## Bos taurus DNASE2 (Deoxyribonuclease-2-alpha) [P56541]

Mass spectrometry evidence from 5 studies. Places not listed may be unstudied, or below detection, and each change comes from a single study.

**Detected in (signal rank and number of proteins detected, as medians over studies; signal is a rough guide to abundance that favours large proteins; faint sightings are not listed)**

myoblasts; rank 880 of 4800 (1 study)
granulosa cells; rank 1200 of 4100 (1 study)
rumen epithelium; rank 1700 of 3000 (1 study)
anterior pituitary; rank 2000 of 3800 (1 study)
kidney; rank 2800 of 5200 (1 study)

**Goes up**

conventional differentiation medium vs undifferentiated myoblasts in myoblast medium [primary bovine myoblast lines derived from skeletal muscle and expanded in culture]: 1.6x (n=2)